# cox5a – Cytochrome c oxidase subunit 5A, mitochondrial, Xenopus tropicalis

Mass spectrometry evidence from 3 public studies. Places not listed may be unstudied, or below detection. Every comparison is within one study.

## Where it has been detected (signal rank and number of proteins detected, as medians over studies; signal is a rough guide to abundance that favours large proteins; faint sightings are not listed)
• embryo  rank 230 of 1900 (1 study)
• toe tip with claw  rank 280 of 2100 (1 study)
• toe tip  rank 340 of 2300 (1 study)
• back skin  rank 490 of 2100 (1 study)

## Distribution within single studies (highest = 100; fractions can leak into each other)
• toe tip with claw 100, toe tip 59, back skin 47

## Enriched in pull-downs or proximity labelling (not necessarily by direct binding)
• anti-HA immunoprecipitates from stage 8 Xenopus tropicalis embryos; HA-E2f1 pull-down vs control pull-down: 3.8-fold (n=2)

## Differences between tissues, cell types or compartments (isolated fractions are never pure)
• Xenopus tropicalis; clawed inner toe tips vs back skin: 2.2-fold higher (n=3)